## SEMA4A, EntrezGene in Bos taurus

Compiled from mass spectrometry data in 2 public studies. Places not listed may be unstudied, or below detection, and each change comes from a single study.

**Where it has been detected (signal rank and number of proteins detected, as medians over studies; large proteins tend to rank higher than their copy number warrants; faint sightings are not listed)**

* peripheral blood lymphocytes  no. 550 of 1900 (1 study)

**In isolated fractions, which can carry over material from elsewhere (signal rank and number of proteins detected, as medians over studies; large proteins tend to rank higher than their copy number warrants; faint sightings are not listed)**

* BL20 cells, extracellular vesicles (Bos taurus with Theileria annulata)  no. 170 of 810 (1 study)

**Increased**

* pokeweed mitogen (48 h) vs unstimulated, in BNP immune deviant cows, in peripheral blood lymphocytes of cows whose calves had bovine neonatal pancytopenia (immune deviant phenotype): 3.8-fold (n=2)